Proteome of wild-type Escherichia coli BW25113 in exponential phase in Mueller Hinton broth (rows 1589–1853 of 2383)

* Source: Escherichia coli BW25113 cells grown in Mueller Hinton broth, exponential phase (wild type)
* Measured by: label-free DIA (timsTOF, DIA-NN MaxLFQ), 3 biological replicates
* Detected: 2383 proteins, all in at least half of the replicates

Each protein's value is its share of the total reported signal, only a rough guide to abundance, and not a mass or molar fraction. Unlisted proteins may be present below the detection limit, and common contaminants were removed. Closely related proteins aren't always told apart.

1589. dnaG DNA primase; 32 ppm
1590. fadE Acyl-coenzyme A dehydrogenase; 32 ppm
1591. srlA PTS system glucitol/sorbitol-specific EIIC component; 32 ppm
1592. yieP Uncharacterized HTH-type transcriptional regulator YieP; 32 ppm
1593. panE 2-dehydropantoate 2-reductase; 32 ppm
1594. gluQ Glutamyl-Q tRNA(Asp) synthetase; 31 ppm
1595. fdnG Formate dehydrogenase, nitrate-inducible, major subunit; 31 ppm
1596. mltG Endolytic murein transglycosylase; 31 ppm
1597. ldcA Murein tetrapeptide carboxypeptidase; 31 ppm
1598. pxpB 5-oxoprolinase subunit B; 31 ppm
1599. ubiH 2-octaprenyl-6-methoxyphenol hydroxylase; 31 ppm
1600. ynjH Uncharacterized protein YnjH; 31 ppm
1601. ybjI 5-amino-6-(5-phospho-D-ribitylamino)uracil phosphatase YbjI; 31 ppm
1602. yrfG GMP/IMP nucleotidase YrfG; 31 ppm
1603. ycjX Ras-like GTPase YcjX; 31 ppm
1604. msrA Peptide methionine sulfoxide reductase MsrA; 31 ppm
1605. mutT 8-oxo-dGTP diphosphatase; 31 ppm
1606. nagK N-acetyl-D-glucosamine kinase; 31 ppm
1607. ycbZ Putative Lon protease homolog; 31 ppm
1608. tapT tRNA-uridine aminocarboxypropyltransferase; 31 ppm
1609. frmR Transcriptional repressor FrmR; 31 ppm
1610. ynbE Outer membrane lipoprotein YnbE; 31 ppm
1611. eutL Bacterial microcompartment shell protein EutL; 30 ppm
1612. malY Protein MalY; 30 ppm
1613. mltC Membrane-bound lytic murein transglycosylase C; 30 ppm
1614. yrdA Protein YrdA; 30 ppm
1615. rlmF Ribosomal RNA large subunit methyltransferase F; 30 ppm
1616. higA Antitoxin HigA; 30 ppm
1617. rlmD 23S rRNA (uracil(1939)-C(5))-methyltransferase RlmD; 30 ppm
1618. ftsN Cell division protein FtsN; 30 ppm
1619. borD Prophage lipoprotein Bor homolog; 30 ppm
1620. ygaP Thiosulfate sulfurtransferase YgaP; 30 ppm
1621. yfiB Putative lipoprotein YfiB; 30 ppm
1622. nfo Endonuclease 4; 30 ppm
1623. ftsW Probable peptidoglycan glycosyltransferase FtsW; 30 ppm
1624. rpiR HTH-type transcriptional regulator RpiR; 30 ppm
1625. cheR Chemotaxis protein methyltransferase; 30 ppm
1626. yghJ Putative lipoprotein AcfD homolog; 30 ppm
1627. yggU UPF0235 protein YggU; 30 ppm
1628. actP Cation/acetate symporter ActP; 30 ppm
1629. cmoB tRNA U34 carboxymethyltransferase; 30 ppm
1630. yedE Probable transporter YedE; 30 ppm
1631. agaV N-acetylgalactosamine-specific phosphotransferase enzyme IIB component 2; 29 ppm
1632. yebE Inner membrane protein YebE; 29 ppm
1633. ygiQ UPF0313 protein YgiQ; 29 ppm
1634. dacB D-alanyl-D-alanine carboxypeptidase DacB; 29 ppm
1635. epmA Elongation factor P--(R)-beta-lysine ligase; 29 ppm
1636. btuF Vitamin B12-binding protein; 29 ppm, detected in 2 of 3
1637. grxB Glutaredoxin 2; 29 ppm
1638. trpA Tryptophan synthase alpha chain; 29 ppm
1639. ybgC Acyl-CoA thioester hydrolase YbgC; 29 ppm
1640. cutC PF03932 family protein CutC; 29 ppm
1641. mutM Formamidopyrimidine-DNA glycosylase; 29 ppm
1642. argH Argininosuccinate lyase; 29 ppm
1643. sdiA Regulatory protein SdiA; 29 ppm
1644. thrB Homoserine kinase; 29 ppm
1645. pldA Phospholipase A1; 29 ppm
1646. yojI ABC transporter ATP-binding/permease protein YojI; 29 ppm
1647. cysA Sulfate/thiosulfate import ATP-binding protein CysA; 29 ppm
1648. fadJ Fatty acid oxidation complex subunit alpha; 29 ppm
1649. opgE Phosphoethanolamine transferase OpgE; 28 ppm
1650. glsA2 Glutaminase 2; 28 ppm
1651. argR Arginine repressor; 28 ppm
1652. chbB PTS system N,N'-diacetylchitobiose-specific EIIB component; 28 ppm
1653. yacL UPF0231 protein YacL; 28 ppm
1654. queG Epoxyqueuosine reductase; 28 ppm, detected in 2 of 3
1655. mepA Penicillin-insensitive murein endopeptidase; 28 ppm
1656. dkgA Methylglyoxal reductase DkgA; 28 ppm
1657. dtd D-aminoacyl-tRNA deacylase; 28 ppm
1658. yfhM Alpha-2-macroglobulin; 28 ppm
1659. waaZ Probable 3-deoxy-manno-octulosonic acid transferase; 28 ppm
1660. yejA Uncharacterized protein YejA; 28 ppm
1661. truA tRNA pseudouridine synthase A; 28 ppm
1662. narX Nitrate/nitrite sensor protein NarX; 28 ppm
1663. wecA Undecaprenyl-phosphate alpha-N-acetylglucosaminyl 1-phosphate transferase; 28 ppm
1664. leuA 2-isopropylmalate synthase; 28 ppm
1665. waaC Lipopolysaccharide heptosyltransferase 1; 28 ppm
1666. hxpA Hexitol phosphatase A; 28 ppm
1667. ygdG Flap endonuclease Xni; 28 ppm
1668. yqaB Fructose-1-phosphate phosphatase YqaB; 28 ppm
1669. apbE FAD:protein FMN transferase; 28 ppm
1670. artQ Arginine ABC transporter permease protein ArtQ; 28 ppm
1671. yafC Uncharacterized HTH-type transcriptional regulator YafC; 27 ppm
1672. nudC NAD-capped RNA hydrolase NudC; 27 ppm
1673. plsX Phosphate acyltransferase; 27 ppm
1674. gss Bifunctional glutathionylspermidine synthetase/amidase; 27 ppm
1675. dxr 1-deoxy-D-xylulose 5-phosphate reductoisomerase; 27 ppm
1676. yigL Pyridoxal phosphate phosphatase YigL; 27 ppm
1677. dgkA Diacylglycerol kinase; 27 ppm
1678. amiB N-acetylmuramoyl-L-alanine amidase AmiB; 27 ppm
1679. ftsQ Cell division protein FtsQ; 27 ppm
1680. ytfQ Galactofuranose-binding protein YtfQ; 27 ppm
1681. gsiA Glutathione import ATP-binding protein GsiA; 27 ppm
1682. gloB Hydroxyacylglutathione hydrolase GloB; 27 ppm
1683. ybjD Uncharacterized protein YbjD; 27 ppm
1684. ampG Anhydromuropeptide permease; 27 ppm
1685. csdE Sulfur acceptor protein CsdE; 27 ppm
1686. flgJ Peptidoglycan hydrolase FlgJ; 27 ppm, detected in 2 of 3
1687. eutB Ethanolamine ammonia-lyase large subunit; 27 ppm
1688. rep ATP-dependent DNA helicase Rep; 27 ppm
1689. yigA Uncharacterized protein YigA; 27 ppm
1690. entB Enterobactin synthase component B; 27 ppm
1691. hemH Ferrochelatase; 27 ppm
1692. yaiI UPF0178 protein YaiI; 26 ppm
1693. coaE Dephospho-CoA kinase; 26 ppm
1694. matP Macrodomain Ter protein; 26 ppm
1695. hybA Hydrogenase-2 operon protein HybA; 26 ppm, detected in 2 of 3
1696. yejG Uncharacterized protein YejG; 26 ppm
1697. comR HTH-type transcriptional repressor ComR; 26 ppm
1698. lysC Lysine-sensitive aspartokinase 3; 26 ppm
1699. waaQ Lipopolysaccharide heptosyltransferase 3; 26 ppm
1700. lacI Lactose operon repressor; 26 ppm
1701. lapB Lipopolysaccharide assembly protein B; 26 ppm
1702. prlF Antitoxin PrlF; 26 ppm
1703. rapZ RNase adapter protein RapZ; 26 ppm
1704. mnmC tRNA 5-methylaminomethyl-2-thiouridine biosynthesis bifunctional protein MnmC; 26 ppm
1705. yeiG S-formylglutathione hydrolase YeiG; 26 ppm
1706. nsrR HTH-type transcriptional repressor NsrR; 26 ppm
1707. glnE Bifunctional glutamine synthetase adenylyltransferase/adenylyl-removing enzyme; 26 ppm
1708. menI 1,4-dihydroxy-2-naphthoyl-CoA hydrolase; 26 ppm
1709. ampD 1,6-anhydro-N-acetylmuramyl-L-alanine amidase AmpD; 26 ppm
1710. selA L-seryl-tRNA(Sec) selenium transferase; 26 ppm
1711. tonB Protein TonB; 26 ppm
1712. rbn Ribonuclease BN; 26 ppm
1713. allA Ureidoglycolate lyase; 26 ppm
1714. exuT Hexuronate transporter; 26 ppm
1715. cdaR Carbohydrate diacid regulator; 26 ppm
1716. pfkB ATP-dependent 6-phosphofructokinase isozyme 2; 26 ppm
1717. hisA 1-(5-phosphoribosyl)-5-[(5-phosphoribosylamino)methylideneamino] imidazole-4-carboxamide isomerase; 26 ppm
1718. nrdD Anaerobic ribonucleoside-triphosphate reductase; 26 ppm
1719. yoaF Uncharacterized protein YoaF; 26 ppm
1720. argB Acetylglutamate kinase; 26 ppm
1721. dnaC Replicative helicase loader DnaC; 26 ppm
1722. zapE Cell division protein ZapE; 26 ppm
1723. menD 2-succinyl-5-enolpyruvyl-6-hydroxy-3-cyclohexene-1-carboxylate synthase; 26 ppm
1724. xerC Tyrosine recombinase XerC; 26 ppm
1725. dosC Diguanylate cyclase DosC; 26 ppm
1726. yfbR 5'-deoxynucleotidase YfbR; 25 ppm
1727. yjcO Sel1-repeat-containing protein YjcO; 25 ppm
1728. metI D-methionine transport system permease protein MetI; 25 ppm
1729. smrB Ribosome rescue factor SmrB; 25 ppm
1730. waaG Lipopolysaccharide glucosyltransferase WaaG; 25 ppm
1731. glgX Glycogen debranching enzyme; 25 ppm
1732. rlmA 23S rRNA (guanine(745)-N(1))-methyltransferase; 25 ppm
1733. ebgR HTH-type transcriptional regulator EbgR; 25 ppm
1734. envC Murein hydrolase activator EnvC; 25 ppm
1735. dnaT Replication restart protein DnaT; 25 ppm
1736. ghxP Guanine/hypoxanthine permease GhxP; 25 ppm
1737. yqcA Flavodoxin YqcA; 25 ppm
1738. yfiC tRNA1(Val) (adenine(37)-N6)-methyltransferase; 25 ppm
1739. rnhB Ribonuclease HII; 25 ppm
1740. fadI 3-ketoacyl-CoA thiolase FadI; 25 ppm
1741. hisH Imidazole glycerol phosphate synthase subunit HisH; 25 ppm
1742. pyrE Orotate phosphoribosyltransferase; 25 ppm
1743. curA NADPH-dependent curcumin reductase; 25 ppm
1744. yidR Uncharacterized protein YidR; 25 ppm
1745. sufC Probable ATP-dependent transporter SufC; 24 ppm
1746. paaX Transcriptional repressor PaaX; 24 ppm
1747. cvrA K(+)/H(+) antiporter NhaP2; 24 ppm
1748. birA Bifunctional ligase/repressor BirA; 24 ppm
1749. dtpB Dipeptide and tripeptide permease B; 24 ppm
1750. betB Betaine aldehyde dehydrogenase; 24 ppm
1751. katE Catalase HPII; 24 ppm
1752. greB Transcription elongation factor GreB; 24 ppm
1753. rsmJ Ribosomal RNA small subunit methyltransferase J; 24 ppm
1754. ydjF Uncharacterized HTH-type transcriptional regulator YdjF; 24 ppm
1755. fucU L-fucose mutarotase; 24 ppm
1756. diaA DnaA initiator-associating protein DiaA; 24 ppm
1757. elaA Protein ElaA; 24 ppm
1758. ydiZ Uncharacterized protein YdiZ; 24 ppm
1759. ftsL Cell division protein FtsL; 24 ppm
1760. perM Putative permease PerM; 24 ppm
1761. wecF TDP-N-acetylfucosamine:lipid II N-acetylfucosaminyltransferase; 24 ppm
1762. cysC Adenylyl-sulfate kinase; 23 ppm
1763. ygaM Uncharacterized protein YgaM; 23 ppm
1764. yjbD Uncharacterized protein YjbD; 23 ppm
1765. sbcC Nuclease SbcCD subunit C; 23 ppm
1766. recG ATP-dependent DNA helicase RecG; 23 ppm
1767. yiiQ Uncharacterized protein YiiQ; 23 ppm
1768. racR DNA-binding transcriptional repressor RacR; 23 ppm
1769. epmB L-lysine 2,3-aminomutase; 23 ppm
1770. ygiS Probable deoxycholate-binding periplasmic protein YgiS; 23 ppm
1771. yigB 5-amino-6-(5-phospho-D-ribitylamino)uracil phosphatase YigB; 23 ppm
1772. tus DNA replication terminus site-binding protein; 23 ppm
1773. murJ Lipid II flippase MurJ; 23 ppm
1774. lpxB Lipid-A-disaccharide synthase; 23 ppm
1775. agaR Putative aga operon transcriptional repressor; 23 ppm
1776. lolE Lipoprotein-releasing system transmembrane protein LolE; 23 ppm
1777. anmK Anhydro-N-acetylmuramic acid kinase; 23 ppm
1778. asnC Regulatory protein AsnC; 23 ppm
1779. dgcP Diguanylate cyclase DgcP; 23 ppm
1780. uxaB Altronate oxidoreductase; 23 ppm
1781. ugpB sn-glycerol-3-phosphate-binding periplasmic protein UgpB; 23 ppm
1782. mobA Molybdenum cofactor guanylyltransferase; 23 ppm
1783. yibQ Uncharacterized protein YibQ; 23 ppm
1784. yceB Uncharacterized lipoprotein YceB; 23 ppm
1785. hemA Glutamyl-tRNA reductase; 23 ppm
1786. paeA Polyamine export protein; 23 ppm
1787. xerD Tyrosine recombinase XerD; 23 ppm
1788. tusB Protein TusB; 23 ppm
1789. nudE ADP compounds hydrolase NudE; 22 ppm
1790. insL1/insL2/insL3 Putative transposase InsL for insertion sequence element IS186A; 22 ppm
1791. moeB Molybdopterin-synthase adenylyltransferase; 22 ppm
1792. yecM Protein YecM; 22 ppm
1793. yajR Inner membrane transport protein YajR; 22 ppm
1794. gppA Guanosine-5'-triphosphate,3'-diphosphate pyrophosphatase; 22 ppm
1795. dicA HTH-type transcriptional regulator DicA; 22 ppm
1796. yheV Uncharacterized protein YheV; 22 ppm
1797. gcl Glyoxylate carboligase; 22 ppm
1798. helD DNA helicase IV; 22 ppm
1799. truC tRNA pseudouridine synthase C; 22 ppm
1800. cca Multifunctional CCA protein; 22 ppm
1801. lpxL Lipid A biosynthesis lauroyltransferase; 22 ppm
1802. aldB Aldehyde dehydrogenase B; 22 ppm
1803. rbbA Ribosome-associated ATPase; 22 ppm
1804. hdeA Acid stress chaperone HdeA; 22 ppm, detected in 2 of 3
1805. btuR Corrinoid adenosyltransferase; 22 ppm
1806. paaY Phenylacetic acid degradation protein PaaY; 22 ppm
1807. yedF Putative sulfur carrier protein YedF; 22 ppm, detected in 2 of 3
1808. hypE Carbamoyl dehydratase HypE; 22 ppm
1809. copA Copper-exporting P-type ATPase; 22 ppm
1810. wbbL Rhamnosyltransferase WbbL; 22 ppm
1811. clpS ATP-dependent Clp protease adapter protein ClpS; 22 ppm
1812. rnlA mRNA endoribonuclease toxin LS; 22 ppm
1813. yceM Putative oxidoreductase YceM; 22 ppm
1814. deoR Deoxyribose operon repressor; 21 ppm
1815. yciC UPF0259 membrane protein YciC; 21 ppm
1816. yagF D-xylonate dehydratase YagF; 21 ppm
1817. yqgF Putative pre-16S rRNA nuclease; 21 ppm
1818. uvrC UvrABC system protein C; 21 ppm
1819. dusB tRNA-dihydrouridine synthase B; 21 ppm
1820. rpoH RNA polymerase sigma factor RpoH; 21 ppm
1821. kduI 4-deoxy-L-threo-5-hexosulose-uronate ketol-isomerase; 21 ppm
1822. recR Recombination protein RecR; 21 ppm
1823. ychJ UPF0225 protein YchJ; 21 ppm
1824. menF Isochorismate synthase MenF; 21 ppm
1825. yjcE Uncharacterized Na(+)/H(+) exchanger YjcE; 21 ppm
1826. yidQ Uncharacterized protein YidQ; 21 ppm
1827. yqjG Glutathionyl-hydroquinone reductase YqjG; 21 ppm
1828. recT Protein RecT; 21 ppm
1829. clsA Cardiolipin synthase A; 21 ppm
1830. lysP Lysine-specific permease LysP; 21 ppm
1831. tilS tRNA(Ile)-lysidine synthase; 21 ppm
1832. mraZ Transcriptional regulator MraZ; 21 ppm
1833. holD DNA polymerase III subunit psi; 21 ppm
1834. yegH UPF0053 protein YegH; 21 ppm
1835. rstB Sensor protein RstB; 21 ppm
1836. amyA Cytoplasmic alpha-amylase; 21 ppm
1837. ybcH Uncharacterized protein YbcH; 21 ppm
1838. cyaA Adenylate cyclase; 21 ppm
1839. glpG Rhomboid protease GlpG; 21 ppm
1840. ubiB Probable protein kinase UbiB; 21 ppm
1841. argE Acetylornithine deacetylase; 21 ppm
1842. fucK L-fuculokinase; 20 ppm
1843. ruvC Crossover junction endodeoxyribonuclease RuvC; 20 ppm
1844. glcC Glc operon transcriptional activator; 20 ppm
1845. csrA Carbon storage regulator; 20 ppm
1846. waaB Lipopolysaccharide 1,6-galactosyltransferase; 20 ppm
1847. lipB Octanoyltransferase; 20 ppm
1848. hemD Uroporphyrinogen-III synthase; 20 ppm
1849. insC1/insC2/insC3/… Transposase InsC for insertion element IS2A; 20 ppm
1850. yejM Inner membrane protein YejM; 20 ppm
1851. yjfP Esterase YjfP; 20 ppm
1852. yhbW Luciferase-like monooxygenase; 20 ppm
1853. trmL tRNA (cytidine(34)-2'-O)-methyltransferase; 20 ppm